# ACCT2 – Acetyl-CoA acetyltransferase 2 in Arabidopsis thaliana [Q8S4Y1]

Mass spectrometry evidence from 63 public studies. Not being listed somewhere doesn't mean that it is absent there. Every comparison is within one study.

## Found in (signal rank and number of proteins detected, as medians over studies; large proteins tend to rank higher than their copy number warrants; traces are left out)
root; no. 420 of 5700 (6 studies, 250 to 650)
seed; no. 230 of 1400 (3 studies, 200 to 450)
dry seed; no. 360 of 2800 (1 study)
seedling; no. 680 of 3900 (20 studies, middle half 600 to 840)
leaf epidermis; no. 750 of 3700 (1 study)
shoot; no. 820 of 4400 (5 studies, 490 to 1500)
leaf epidermis (Arabidopsis thaliana with Fusarium graminearum); no. 900 of 3600 (1 study)
whole plant; no. 1100 of 4600 (5 studies, 350 to 1900)
embryo; no. 730 of 1900 (1 study)
cultured cells; no. 1000 of 3500 (3 studies, 860 to 1400)
seedling (Arabidopsis thaliana with Actinacidiphila cocklensis); no. 930 of 2400 (1 study)
seedling (Arabidopsis thaliana with Actinacidiphila bryophytorum); no. 930 of 2400 (1 study)
rosette; no. 1100 of 3100 (4 studies, 740 to 1600)
cell suspension culture; no. 1400 of 4800 (1 study)
leaf; no. 1100 of 2700 (12 studies, middle half 880 to 1400)
mature pollen; no. 1800 of 3700 (1 study)

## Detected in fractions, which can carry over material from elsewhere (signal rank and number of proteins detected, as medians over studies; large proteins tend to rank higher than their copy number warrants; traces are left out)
hypocotyl, cytosol; no. 210 of 2900 (1 study)
seed, polysomes; no. 330 of 5300 (1 study)
cotyledon, soluble fraction; no. 210 of 1800 (1 study)
seed, monosomes; no. 700 of 6300 (1 study)
cell suspension culture, soluble fraction; no. 1400 of 6000 (1 study)

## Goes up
leaves of hydroponically grown Arabidopsis thaliana plants carrying dexamethasone-inducible Agrobacterium ipt (DEX:IPT) | cold (5 °C, 7 days) in the dark vs 20 °C at standard light, both with dexamethasone | 3.6x
seeds of Arabidopsis thaliana accession Cvi-0 vs seeds of Arabidopsis thaliana accession Col-0 | Cvi-0 vs Col-0, imbibed seeds, monosomal fraction | 2.4x (n=3)
seeds of Arabidopsis thaliana accession Cvi-0 vs seeds of Arabidopsis thaliana accession Col-0 | Cvi-0 vs Col-0, imbibed seeds, polysomal fraction | 2.6x (n=3)

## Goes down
seeds of Arabidopsis thaliana Col-0 | 48 h vs 26 h after imbibition | 1.7x (n=3)
seeds of Arabidopsis thaliana accession Col-0 | imbibed (48 h) vs freshly harvested seeds, polysomal fraction | 6.7x (n=3)
whole seedlings of Arabidopsis thaliana Col-0 grown 3 days in the dark | 24 h white light vs 0 h (etiolated) | 1.7x (n=3)
whole seedlings of Arabidopsis thaliana Col-0 grown 3 days in the dark | 48 h white light vs 0 h (etiolated) | 3x (n=3)
whole seedlings of Arabidopsis thaliana Col-0 grown 3 days in the dark | 72 h white light vs 0 h (etiolated) | 2.3x (n=3)
whole seedlings of Arabidopsis thaliana Col-0 grown 3 days in the dark | 96 h white light vs 0 h (etiolated) | 2.8x (n=3)

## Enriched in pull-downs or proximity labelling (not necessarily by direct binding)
roots of 3-week-old Arabidopsis thaliana seedlings | 5PCP-InsP5 bead pull-down vs control beads | 5.5x (n=2)